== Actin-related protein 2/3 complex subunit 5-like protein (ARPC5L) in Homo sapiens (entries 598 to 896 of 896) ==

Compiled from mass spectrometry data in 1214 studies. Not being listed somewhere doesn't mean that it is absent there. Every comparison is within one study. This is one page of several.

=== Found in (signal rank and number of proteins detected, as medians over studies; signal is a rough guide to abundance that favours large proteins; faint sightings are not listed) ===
H9 embryonic stem cells | no. 2100 of 4600 (1 study)
MRC-5 cells (Homo sapiens with Simian adenovirus Y25 with Severe acute respiratory syndrome coronavirus 2) | no. 2400 of 5900 (1 study)
intestinal epithelial cell monolayers | no. 2300 of 5500 (1 study)
circulating osteoprogenitor cells | no. 1700 of 2900 (1 study)
SUP-T1 cells | no. 1600 of 2700 (2 studies, 1300 to 2000)
hepatic stellate cells | no. 2500 of 6400 (1 study)
bone marrow leukemic blasts | no. 1500 of 2200 (1 study)
HPDE cells | no. 1600 of 2500 (1 study)
SKOV3-IP1 cells | no. 2500 of 6300 (1 study)
iPSC-derived cardiac cells | no. 2600 of 6800 (1 study)
293T cells | no. 2300 of 5400 (2 studies, 2100 to 2600)
mature monocyte-derived dendritic cells (Homo sapiens with human herpesvirus 2) | no. 2000 of 3800 (1 study)
THP-1 cells (Homo sapiens with Semliki Forest virus) | no. 2200 of 4900 (1 study)
SK-N-SH cells (Homo sapiens with Severe acute respiratory syndrome coronavirus 2) | no. 2200 of 4600 (1 study)
KGN cells | no. 2000 of 4100 (3 studies, 1900 to 2200)
colon mucosa | no. 2000 of 3700 (4 studies, 1700 to 2200)
LOUCY cells | no. 1900 of 3600 (1 study)
MOLT-16 cells | no. 1900 of 3400 (1 study)
induced hepatocytes | no. 2400 of 5900 (1 study)
WaGa cells (Homo sapiens with Merkel cell polyomavirus) | no. 2000 of 4000 (1 study)
mitral valve | no. 1700 of 3000 (1 study)
NCI-H929 cells | no. 3000 of 8500 (1 study)
OVCAR-8 cells | no. 2600 of 6300 (2 studies, 2000 to 3100)
THP-1 macrophages (Homo sapiens with Vaccinia virus) | no. 2700 of 7200 (1 study)
lymphoblastoid cells | no. 1900 of 3600 (2 studies, 1600 to 2300)
HFFF2 cells (Homo sapiens with Human betaherpesvirus 5) | no. 2700 of 6800 (1 study)
SGBS preadipocytes | no. 1600 of 2600 (1 study)
placenta barrier model | no. 2700 of 7000 (1 study)
hepatocytes | no. 1900 of 3500 (7 studies, 1400 to 2500)
foreskin fibroblasts | no. 1800 of 3000 (3 studies, 1200 to 2700)
MDA-MB-468 cells | no. 2400 of 5600 (5 studies, 1400 to 2500)
placental villi | no. 1800 of 3200 (1 study)
imBMEP-A cells | no. 1900 of 3500 (1 study)
A549 cells (Homo sapiens with Influenza B virus) | no. 2400 of 5300 (1 study)
placental villi (Homo sapiens with Zika virus) | no. 1900 of 3200 (1 study)
stem cell-derived cardiomyocyte aggregates | no. 2100 of 4000 (1 study)
ERα-CALUX cells | no. 2300 of 4700 (1 study)
CD8+ T cell clones | no. 1800 of 2800 (1 study)
HFFF2 cells | no. 2700 of 6700 (1 study)
HSB-2 cells | no. 1900 of 3300 (1 study)
left ventricle myocardium | no. 1800 of 2700 (2 studies, 1700 to 1800)
mature monocyte-derived dendritic cells (Homo sapiens with human herpesvirus 1) | no. 2100 of 3800 (1 study)
colon submucosa/wall | no. 1900 of 3000 (1 study)
U251 cells | no. 2500 of 5400 (3 studies, 1600 to 4400)
Huh7 xenograft tumor (Homo sapiens with Mus musculus) | no. 2300 of 4400 (1 study)
OCI-Ly1 cells | no. 3000 of 7900 (1 study)
craniopharyngioma | no. 2100 of 3600 (1 study)
midbrain organoids | no. 2300 of 4400 (2 studies, 1200 to 3300)
brainstem organoids | no. 1900 of 3000 (1 study)
Huh7 cells (Homo sapiens with MERS coronavirus) | no. 2900 of 6900 (1 study)
MCF7 and T47D cells | no. 3000 of 7400 (1 study)
renal proximal tubular epithelial cells (Homo sapiens with BK polyomavirus) | no. 3000 of 7500 (1 study)
RC-K8 cells | no. 3100 of 7800 (1 study)
SK-N-SH cells (Homo sapiens with West Nile virus) | no. 2000 of 3200 (1 study)
KBM-7 cells | no. 3000 of 7500 (1 study)
hepatocyte spheroids | no. 2000 of 3400 (2 studies, 2000 to 2100)
renal proximal tubular epithelial cells | no. 3000 of 7500 (1 study)
C-28/I2 cells | no. 2200 of 3800 (1 study)
Huh7 cells (Homo sapiens with SARS coronavirus) | no. 2800 of 6500 (1 study)
anterior lens capsule | no. 2600 of 5500 (1 study)
differentiated neural progenitor cells | no. 2700 of 5900 (1 study)
PNT1A cells | no. 2600 of 5300 (1 study)
blood | no. 2100 of 3400 (1 study)
testis | no. 2700 of 5700 (1 study)
A673 cells | no. 2700 of 5900 (2 studies, 2000 to 3500)
IMR-32 cells | no. 2000 of 3200 (1 study)
Hs 578T cells | no. 2700 of 5600 (2 studies, 2100 to 3300)
SF188 cells | no. 1900 of 2800 (1 study)
C3A cells | no. 2100 of 3400 (1 study)
ME-1 cells | no. 2700 of 5800 (1 study)
PeTa cells | no. 2200 of 3700 (1 study)
SK-N-SH cells (Homo sapiens with Japanese encephalitis virus) | no. 2000 of 3200 (1 study)
K029A cells | no. 3000 of 6600 (1 study)
GSC456 glioblastoma stem cells | no. 3000 of 7000 (1 study)
A549-ACE2 cells (Homo sapiens with Severe acute respiratory syndrome-related coronavirus) | no. 2800 of 5700 (1 study)
LX-2 cells | no. 3100 of 7300 (2 studies, 2200 to 4100)
pluripotent stem cell-derived neurons | no. 2300 of 4100 (1 study)
A549 cells (Homo sapiens with Human adenovirus C serotype 5) | no. 2800 of 5600 (1 study)
myocardium | no. 2000 of 2800 (1 study)
SK-N-SH cells | no. 2100 of 3300 (1 study)
ABC-1 cells | no. 2100 of 3300 (1 study)
SW1990 cells | no. 3100 of 7000 (1 study)
metastatic pancreatic ductal adenocarcinoma tumor | no. 3100 of 7000 (1 study)
Caki-2 cells | no. 2200 of 3300 (1 study)
differentiated neurons | no. 2200 of 3200 (1 study)
PEO1 cells | no. 3000 of 6300 (1 study)
HPB-ALL cells | no. 2200 of 3200 (1 study)
P12-ICHIKAWA cells | no. 2200 of 3300 (1 study)
TEX cells | no. 3200 of 6800 (1 study)
H226 cells | no. 2200 of 3100 (1 study)
TIG-3 cells | no. 3200 of 6700 (1 study)
UM-UC-3 cells | no. 2800 of 5200 (1 study)
KM12L4a cells | no. 2900 of 5600 (1 study)
acute myeloid leukemia cells | no. 2600 of 4300 (1 study)
HEL cells | no. 2900 of 5500 (1 study)
ovarian clear cell carcinoma cells | no. 3100 of 6100 (1 study)
PEER cells | no. 2300 of 3400 (1 study)
Expi293F cells | no. 2300 of 3400 (1 study)
ovarian carcinoma | no. 2700 of 4400 (1 study)
NCI-H1568 cells | no. 3400 of 7200 (1 study)
neuroblastoma cells | no. 2500 of 3800 (1 study)
LS1034 cells | no. 3700 of 7900 (1 study)
kidney tubulointerstitium | no. 3400 of 6800 (1 study)
intracellular in epithelial cells (Pseudomonas aeruginosa with Homo sapiens) | no. 2800 of 4200 (1 study)
exocrine pancreas parenchyma | no. 3300 of 5900 (1 study)
cancer cell lines | no. 3600 of 6900 (2 studies, 2300 to 4900)
RH36 cells | no. 2800 of 4300 (1 study)
pelvis bone marrow | no. 3200 of 5500 (1 study)
LNCaP AI cells | no. 3600 of 6700 (1 study)
A549-hACE2 cells (Homo sapiens with Severe acute respiratory syndrome coronavirus 2) | no. 3600 of 6700 (1 study)
iPSC-derived retinal pigment epithelium | no. 3900 of 7600 (1 study)
vertebra bone marrow | no. 3300 of 5400 (1 study)
transplanted colon organoids | no. 3100 of 4700 (1 study)
A549-hACE2 cells | no. 3700 of 6700 (1 study)
Panc 10.05 cells | no. 3400 of 5500 (1 study)
SNU-C5 cells (Homo sapiens with Escherichia coli) | no. 4400 of 9100 (1 study)
SNU-C5 cells | no. 4100 of 8000 (1 study)
tumor | no. 3700 of 6200 (1 study)
iPSC-derived neuronal cells | no. 4100 of 7600 (1 study)
pancreatic stroma | no. 3400 of 5300 (1 study)
SNU-423 cells | no. 3800 of 6600 (1 study)
Ewing sarcoma cells | no. 4100 of 7300 (1 study)
JJN-3 cells | no. 4400 of 8400 (1 study)
LM2 cells | no. 4200 of 7400 (1 study)
SK-N-BE(2) cells (Homo sapiens with Human alphaherpesvirus 3) | no. 3700 of 5600 (1 study)
HCCLM3 cells | no. 3800 of 5800 (1 study)
OV231 cells | no. 4300 of 7200 (1 study)
Ewing sarcoma xenograft tumors (Homo sapiens with Mus musculus) | no. 3900 of 5600 (1 study)
Hep3B2.1-7 cells | no. 4200 of 6600 (1 study)
retinal pigment epithelium | no. 4400 of 7100 (1 study)
proximal tubular epithelial cells | no. 4200 of 6400 (1 study)
embryoid bodies | no. 4600 of 7200 (1 study)
A549 cells (Homo sapiens with Simian adenovirus Y25 with Severe acute respiratory syndrome coronavirus 2) | no. 4400 of 6400 (1 study)
mammary xenograft tumor (Homo sapiens with Mus musculus) | no. 5400 of 8300 (1 study)
D283 Med cells | no. 6600 of 9600 (1 study)

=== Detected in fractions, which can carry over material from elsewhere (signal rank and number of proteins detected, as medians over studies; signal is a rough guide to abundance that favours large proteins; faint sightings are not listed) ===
foreskin fibroblasts, nucleus | no. 170 of 4500 (1 study)
glioblastoma cells, mitochondria-associated membranes | no. 530 of 7500 (1 study)
iPSC-derived cardiac fibroblast matrix, decellularized extracellular matrix | no. 510 of 5700 (1 study)
BLaER1 cells, chromatin | no. 490 of 4800 (1 study)
IMR-90 cells, soluble fraction | no. 640 of 7100 (1 study)
endometrial tumor, extracellular vesicles | no. 250 of 900 (1 study)
foreskin fibroblasts, cytoplasm | no. 660 of 5900 (1 study)
IMR-90 cells, insoluble fraction | no. 750 of 7300 (1 study)
U2OS cells, microtubule-enriched residue | no. 490 of 2800 (1 study)
SW480 cells, culture medium | no. 740 of 5100 (1 study)
U2OS cells, chromatin | no. 710 of 4400 (2 studies, 690 to 730)
HEK293F cells, nucleus | no. 780 of 5100 (1 study)
MDA-MB-231 cells, cytosol | no. 770 of 4200 (1 study)
engineered vascular tissue, soluble extract | no. 1100 of 8100 (1 study)
HCT116 cells, nucleus | no. 870 of 4700 (1 study)
angular gyrus, sarkosyl-insoluble fraction | no. 830 of 4000 (1 study)
white matter, extracellular vesicles | no. 820 of 3500 (1 study)
NBL-S cells, plasma membrane | no. 970 of 4800 (1 study)
HEK293F cells, cytoplasm | no. 1100 of 5700 (1 study)
fibroblasts, cytosol | no. 1100 of 6100 (1 study)
fibroblasts, cytosol (Homo sapiens with Murine respirovirus) | no. 1200 of 5900 (1 study)
bronchial epithelial cells, mucus | no. 1000 of 4000 (1 study)
K562 cells, lysosomal insoluble fraction | no. 960 of 3600 (1 study)
A549 cells, early endosomes (Homo sapiens with Influenza A virus) | no. 1500 of 7400 (1 study)
K562 cells, lysosomes | no. 1000 of 3700 (1 study)
neuroblastoma xenograft, plasma membrane | no. 1200 of 4500 (1 study)
SK-N-BE(2)-C cells, plasma membrane | no. 1200 of 4900 (1 study)
hippocampus, lysis buffer extract | no. 1200 of 4300 (1 study)
brain white matter, myelin | no. 1200 of 4600 (1 study)
fibroblasts, organelles (Homo sapiens with Murine respirovirus) | no. 1500 of 6700 (1 study)
fibroblasts, organelles | no. 1500 of 6700 (1 study)
pancreatic cancer cell lines, culture medium | no. 1200 of 4100 (1 study)
cerebral cortex, synaptoneurosomes | no. 1500 of 5400 (1 study)
fibroblasts, nucleus | no. 1900 of 6600 (1 study)
A549 cells, late endosomes (Homo sapiens with Influenza A virus) | no. 2100 of 7200 (1 study)

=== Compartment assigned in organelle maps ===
actin cytoskeleton | U2OS cells, HEK293 cells
cytosol | NCI-H2009 cells, HFFF2 cells, SGBS preadipocytes, iNeurons, iPSC-CMs

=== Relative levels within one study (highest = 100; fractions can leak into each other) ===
foreskin fibroblasts 100, induced pluripotent stem cells 77, embryoid bodies 52
RKO cells 100, HT-29 cells 60, induced pluripotent stem cells 28
Mono-Mac-6 cells 100, SD-1 cells 97, MM6 cells 91, KG-1a cells 83, down to ME-1 cells 22
G-361 cells 100, RPMI-7951 cells 62, SK-MEL-3 cells 62, SH-4 cells 56, down to SK-MEL-1 cells 39
TALL-104 cells 100, SUP-B15 cells 67, CCRF-SB cells 60, COG-LL-356h cells 58, down to HPB-ALL cells 23
MDA-MB-453 cells extracellular vesicles 100, ZR-75 cells extracellular vesicles 15, MDA-MB-231 cells extracellular vesicles 10, MCF7 cells extracellular vesicles 4
SU.86.86 cells 100, COR-L24 cells 38, KYSE-270 cells 37, TT cells 30
CAL-33 cells 100, SK-N-AS cells 58, Jurkat cells 46, HEK293T cells 40
RPE1 cells 100, U2OS cells 66, HCT116 cells 55, HEK293T cells 36
SNU-387 cells 100, PH5CH hepatocytes 78, Huh7 cells 65, SNU-182 cells 64, down to HLF cells 26
SK-MEL-147 cells 100, MCF7 cells 90, SK-MEL-2 cells 86, NCI-H1975 cells 76, down to K562 cells 29
HPAC cells 100, PANC-1 cells 50, AsPC-1 cells 49, MIA PaCa-2 cells 37, down to Panc 10.05 cells 26
SNU-387 cells 100, PH5CH-LTm cells 98, PH5CM-LTb1 cells 87, PH5CH cells 79, down to HLF cells 27
NIH:OVCAR-3 cells 100, SK-OV-3 cells 75, CaOV3 cells 74, ES-2 cells 50, down to A2780 cells 31
fractions of MDA-MB-231 cells: large extracellular vesicles 100, blebbisomes 56, motile vesicles 55, small extracellular vesicles 15

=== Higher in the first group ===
PeS-9 (4 µM, 48 h) vs DMSO vehicle [human 22Rv1 prostate cancer cells]: 1.8× (n=3)
NS1 G184R vs NS1 G184 virus (F103/M106 background) [human A549 cells]: 1.5× (n=6)
24 h after induction vs uninduced, both DMSO vehicle [chromatin fraction of human BLaER1 cells]: 2.1× (n=3)
RS-35d (20 µM, 24 h) vs DMSO vehicle [human BxPC-3 pancreatic ductal adenocarcinoma cells]: quantified only in RS-35d (n=3)
SARS-CoV-2 infection (24 h) vs mock [human Calu-3 cells]: 1.3× (n=3)
day 120 vs day 0 of differentiation [human cerebral organoids derived from stem cells]: 1.3× (n=4)
cortical organoids (IDMA medium) vs undifferentiated iPSCs [10-week cortical organoids differentiated from human induced pluripotent stem cells vs human induced pluripotent stem cells (UCLiOO017-A-1 line)]: 1.5× (n=3)
120 days of differentiation vs undifferentiated stem cells [human neocortex-derived neuroepithelial stem cell cultures]: 1.6× (n=2)
MG132 vs DMSO in cysteine-free medium [human HEK293T cells]: 1.5× (n=4)
HNF4A DNA-binding domain deletion vs wild type, at day 9 [hepatic progenitor cells (day 9 of differentiation) derived from human embryonic stem cells]: 1.6× (n=4)
Inflachromene (5 days) vs untreated [proliferative early-passage human IMR90 lung fibroblasts]: 1.8× (n=3)
day 60 vs day 5 of maturation, wild type [human iPSC-derived cardiomyocytes]: 1.8× (n=3)
day 60 vs day 5 of maturation, cTnC D65A mutant [human iPSC-derived cardiomyocytes]: 1.5× (n=3)
day 14 of neuronal differentiation vs undifferentiated iPSCs [human KOLF2.1J iPSCs differentiated into neurons in culture]: 1.8× (n=5)
day 21 of neuronal differentiation vs undifferentiated iPSCs [human KOLF2.1J iPSCs differentiated into neurons in culture]: 1.8× (n=5)
day 7 of differentiation vs day 0 iPSCs [human Ff-I01 iPSCs differentiated into hepatocyte-like cells in 2D culture]: 1.7× (n=3)
day 9 of differentiation vs day 0 iPSCs [human Ff-I01 iPSCs differentiated into hepatocyte-like cells in 2D culture]: 1.4× (n=3)
day 13 of differentiation vs day 0 iPSCs [human Ff-I01 iPSCs differentiated into hepatocyte-like cells in 2D culture]: 1.5× (n=3)
day 17 of differentiation vs day 0 iPSCs [human Ff-I01 iPSCs differentiated into hepatocyte-like cells in 2D culture]: 2.5× (n=2)
day 21 of differentiation vs day 0 iPSCs [human Ff-I01 iPSCs differentiated into hepatocyte-like cells in 2D culture]: 1.9× (n=3)
day 15 of differentiation vs day 0, wild type [human LUHMES cells differentiated towards neurons in culture]: 1.7× (n=3)
FGF2 (24 h) vs control [human MCF-7 breast cancer cells]: 1.6× (n=3)
tamoxifen-resistant (TAMR) vs parental, both serum-starved and unstimulated [human MCF7 breast cancer cells]: 2× (n=3)
tamoxifen-resistant (TAMR) cells with 4-hydroxytamoxifen vs parental cells in normal medium [human MCF7 breast cancer cells]: 1.6× (n=3)
MDA-MB-231 triple-negative breast cancer cells vs non-tumorigenic MCF-10A cells [human MDA-MB-231 breast cancer cells vs human MCF-10A breast epithelial cells]: 1.7× (n=9)
formalin-fixed paraffin-embedded vs fresh frozen preservation [WHO grade I meningioma tumour tissue from patients]: 2.4× (n=8)
MMP15 siRNA vs control siRNA [conditioned medium of human MIA PaCa-2 cells]: 1.5× (n=3)
day 10 vs day 1 of differentiation, without IGF1 [primary human myotubes differentiated in culture from skeletal muscle myoblasts in serum-free medium]: 1.7× (n=4)
day 10 vs day 1 of differentiation, with IGF1 [primary human myotubes differentiated in culture from skeletal muscle myoblasts in serum-free medium]: 1.6× (n=4)
day 18 vs day 0 of neuronal induction, 2D culture [human ReNcell neural stem cells differentiated into neurons]: 1.7× (n=2)
12 h after enzymatic dissociation vs undissociated monolayer [human induced pluripotent stem cell-derived retinal pigment epithelium monolayers]: 1.3× (n=3)
palbociclib alone (enlarged) vs palbociclib plus Torin1 for 6 days [human RPE1 cells arrested in G1 with palbociclib]: 1.4× (n=3)
ST8Sia2 siRNA silencing vs transfection reagent alone, both infected with T. cruzi [human SH-SY5Y neuroblastoma cells infected with Trypanosoma cruzi]: 1.9× (n=3)
10-fold excess cysteine vs complete medium (24 h) [human SKBR3 cells]: 1.5× (n=3)
VZV infection (48 h) vs uninfected [human SK-N-BE2 neuroblastoma cells]: 1.7× (n=12)
temozolomide for 6 days vs untreated [human U251 glioblastoma cells under continuous temozolomide treatment]: 1.9× (n=5)
reconditioning with whole blood vs decellularized [tissue-engineered human veins]: 1.3× (n=15)

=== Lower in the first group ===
22Rv1 prostate cancer cells vs benign RWPE-1 cells, both in MEM [human 22Rv1 prostate cancer cells vs human RWPE-1 benign prostate epithelial cells]: 1.9× (n=3)
dBET6-resistant vs parental [human A1847 ovarian cancer cells]: 1.6× (n=4)
thalidomide-degrader-resistant vs parental [human A1847 ovarian cancer cells]: 1.6× (n=4)
triciribine (6 h) vs DMSO (6 h) [human ALL-SIL T-cell acute lymphoblastic leukemia cells]: 1.3× (n=4)
Alzheimer's disease vs age-matched controls [angular gyrus of human brain, sarkosyl-insoluble fraction]: 1.8× (n=44)
EBV infection (4 days) vs uninfected [primary B cells isolated from human peripheral blood and cultured]: 1.6× (n=3)
EBV infection (7 days) vs uninfected [primary B cells isolated from human peripheral blood and cultured]: 1.8× (n=3)
EBV infection (14 days) vs uninfected [primary B cells isolated from human peripheral blood and cultured]: 1.7× (n=3)
EBV infection (28 days) vs uninfected [primary B cells isolated from human peripheral blood and cultured]: 1.8× (n=3)
3D culture vs 2D culture [human C3A hepatocellular carcinoma cells]: 1.9× (n=3)
embryoid bodies vs iPSCs [embryoid bodies differentiated from human hi12 iPSCs vs human hi12 induced pluripotent stem cells]: 1.5× (n=3)
Barrett's esophagus vs normal esophagus [esophageal biopsies from humans]: 1.6× (n=5)
RSL3 vs vehicle (DMSO) [human HT-1080 fibrosarcoma cells]: 1.3× (n=3)
day 4 vs day 0 of neuronal differentiation [H9 human embryonic stem cells differentiating into induced neurons by NGN2 induction]: 1.4× (n=2)
day 6 vs day 0 of neuronal differentiation [H9 human embryonic stem cells differentiating into induced neurons by NGN2 induction]: 1.4× (n=2)
aneurysm tissue without thrombus vs control aorta [infrarenal abdominal aorta tissue from human adults]: 1.6× (n=5)
chronic BRAF-inhibitor resistant vs parental, both DMSO-treated [human K029A melanoma cells]: 1.3× (n=3)
ATP6V1E1 knockdown vs non-targeting control [lysosomes isolated by Lyso-IP from human K562 CRISPRi cells (total lysosomal extract)]: 1.7× (n=3)
hepatocellular carcinoma tumor vs adjacent non-tumorous liver [immune cell-depleted cell pellets (tumor, hepatocyte and stromal cells) from liver tissue of patients with hepatocellular carcinoma]: 2.1× (n=29)
MALAT1 knockdown vs negative control [human LM3 hepatocellular carcinoma cells]: 2.6× (n=3)
LNCaP prostate cancer cells vs benign RWPE-1 cells, both in MEM [human LNCaP prostate cancer cells vs human RWPE-1 benign prostate epithelial cells]: 1.6× (n=3)
co-culture with neural progenitor cells vs spheroids alone [human MCF-7 breast cancer cells FACS-sorted from 3D spheroids]: 2.1× (n=4)
2 days after wounding vs 1 day after wounding [full-thickness skin biopsies from leg wounds of healthy older adults]: 2× (n=14)
7 days after wounding vs 1 day after wounding [full-thickness skin biopsies from leg wounds of healthy older adults]: 1.4× (n=14)
TNF plus cycloheximide (24 h) vs before treatment [culture supernatant of human THP-1 cells]: 1.5× (n=4)
CPSF6 knockdown vs non-silencing control, both at 32 °C [human U-2 OS osteosarcoma cells]: 1.6× (n=4)
32 °C vs 37 °C in CPSF6 knockdown cells [human U-2 OS osteosarcoma cells]: 1.5× (n=4)

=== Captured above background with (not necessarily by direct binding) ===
HA-SARS-CoV-2 NSP3 macrodomain pull-down vs control pull-down [anti-HA pull-downs from human A549 cells expressing HA-tagged viral proteins]: 4.8× (n=4)
FLAG-PLIN5(Δ461-463) pull-down vs FLAG-β-Gal pull-down [anti-FLAG pull-downs from human AC16 cardiomyocytes]: quantified only in PLIN5 Δ461-463 IP (n=3)
StcE E447D pull-down vs unenriched lysate [StcE E447D mucin pull-downs from human Capan-2 pancreatic cancer cell lysate vs human Capan-2 pancreatic cancer cell lysate]: 59× (n=3)
FLAG-BGRL pull-down vs empty vector [anti-FLAG pull-downs from human HCT116 cells]: 2.2× (n=6)
nsp1-BioID2 pull-down vs BioID2-HA control pull-down [streptavidin pull-downs of biotinylated proteins from human HEK293 cells expressing BioID2 fusions]: quantified only in nsp1-BioID2 (n=2)
AKAP2 pull-down vs empty vector pull-down [Strep-Tactin pull-downs from human HEK293T cells]: quantified only in AKAP2 bait (n=3)
RPL19-9xFLAG pull-down vs parental HEK293T pull-down [anti-FLAG pull-downs from human HEK293T cells]: 2.2× (n=4)
FLAG-BGRL pull-down vs empty vector [anti-FLAG pull-downs from human HKE3 cells]: 3.9× (n=8)
Coronin 1B-GFP pull-down vs GFP alone [GFP-Trap pull-downs from human dermal microvascular endothelial HMEC cells]: quantified only in Coro1B-GFP (n=4)
anti-AAK1 IP from wild-type vs AAK1 knockout cells [anti-AAK1 immunoprecipitates from human hTERT RPE1 cells]: 9.8× (n=4)
anti-FUS IP vs anti-Flag control IP, FUS P525L mutant, arsenite-stressed [immunoprecipitates from human induced pluripotent stem cells]: quantified only in P525L arsenite FUS IP (n=3)
StcE E447D pull-down vs unenriched lysate [StcE E447D mucin pull-downs from human OVCAR-3 ovarian cancer cell lysate vs human OVCAR-3 ovarian cancer cell lysate]: 61× (n=3)

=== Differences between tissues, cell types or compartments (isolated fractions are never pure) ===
late vs early endosomes, infected without amphotericin B [Homo sapiens A549 cells]: 1.8× lower (n=3)
anion exchange late peak vs protein extract [guanidine-HCl extracts of thoracic aortic aneurysm tissue from patients]: quantified only in Protein extract (n=4)
heparin cation exchange peak vs protein extract [guanidine-HCl extracts of thoracic aortic aneurysm tissue from patients]: 47× lower (n=4)
density fraction 7 (mitochondria-enriched EVs) vs fraction 4 (endo-lysosomal-enriched EVs) [extracellular vesicles isolated by density gradient from postmortem brain tissue of individuals with Alzheimer's disease]: 1.5× lower (n=8)
nucleus vs cytosol, resting cells [Homo sapiens CD4+ T cells]: 1.6× lower (n=3)
membrane/organelle fraction vs cytosol, resting cells [Homo sapiens CD4+ T cells]: 2× lower (n=3)
nuclear vs cytoplasmic fraction, mock-infected [Homo sapiens foreskin fibroblasts]: 5.1× higher (n=3)
plasma membrane vs crude membrane in HBMEC/ciB cells [Homo sapiens HBMEC/ciB cells]: 1.6× higher (n=3)
plasma membrane vs crude membrane in hCMEC/D3 cells [Homo sapiens hCMEC/D3 cells]: 1.6× higher (n=3)
nuclear fraction vs cytoplasmic fraction [Homo sapiens HEK293F cells]: 1.8× higher (n=4)
HepG2 cells vs PH5CH hepatocytes [Homo sapiens]: 1.6× lower (n=3)
HLE cells vs PH5CH hepatocytes [Homo sapiens]: 2× lower (n=3)
HT-29 cells vs iPSCs [Homo sapiens]: 2.1× higher (n=3)
Huh-7 Lunet hepatoma cells vs HEK293 cells [Homo sapiens]: 1.6× higher (n=4)
HUVECs vs iPSCs [Homo sapiens]: 1.6× higher (n=3)
neurites vs somata, wild-type ZNF804A [Homo sapiens iPSC-derived cortical neurons]: 1.7× higher (n=5)
30,000 g pellet vs 10,000 g pellet [extracellular vesicles from conditioned medium of human Jurkat cells]: 1.8× higher (n=3)
100,000 g pellet vs 10,000 g pellet [extracellular vesicles from conditioned medium of human Jurkat cells]: 3.2× higher (n=3)
KURAMOCHI vs NIHOVCAR3 cells [Homo sapiens]: 2.3× lower (n=6)
KURAMOCHI vs CAOV3 cells [Homo sapiens]: 1.7× lower (n=6)
MCF-7 vs HEK293 cells [Homo sapiens]: 1.9× higher (n=3)
MoVes vs small EVs [extracellular vesicles from human MDA-MB-231 breast cancer cells]: 3.6× higher (n=3)
MDA-MB-453 exosomes vs MCF7 exosomes [Homo sapiens extracellular vesicles]: 25× higher (n=4)
large EVs vs small EVs, both from non-demented controls [Homo sapiens prefrontal cortex]: 3.7× lower (n=3, technical repeats)
RKO cells vs iPSCs [Homo sapiens]: 3.4× higher (n=3)
small extracellular vesicles vs cell lysate [human SW480 colorectal cancer cells]: 7.9× higher (n=3)
large extracellular vesicles vs cell lysate [human SW480 colorectal cancer cells]: 7.6× higher (n=3)
small membrane-bound remnants vs cell lysate [human SW480 colorectal cancer cells]: 2.1× higher (n=3)
small extracellular vesicles vs cell lysate [human SW620 colorectal cancer cells]: 31× higher (n=3)
large extracellular vesicles vs cell lysate [human SW620 colorectal cancer cells]: 31× higher (n=3)
small membrane-bound remnants vs cell lysate [human SW620 colorectal cancer cells]: 11× higher (n=3)
extruded nanovesicles vs whole cell lysate [Homo sapiens trophectoderm stem cells]: 3.4× lower (n=5)
extracellular vesicles vs whole cell lysate [Homo sapiens trophectoderm stem cells]: 1.6× higher (n=6)
type 2 vs type 1 fibres, before training [Homo sapiens]: 2.4× higher (n=4)

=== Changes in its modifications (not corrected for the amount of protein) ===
S64 phosphorylation (Q9BPX5): vincristine vs untreated [human BE(2)-C MYCN-amplified neuroblastoma cells]: 3.2× higher (n=3)
S64 phosphorylation (Q9BPX5): MRTX1257 (24 h) vs DMSO [human MIA PaCa-2 pancreatic cancer cells]: 1.4× lower (n=4)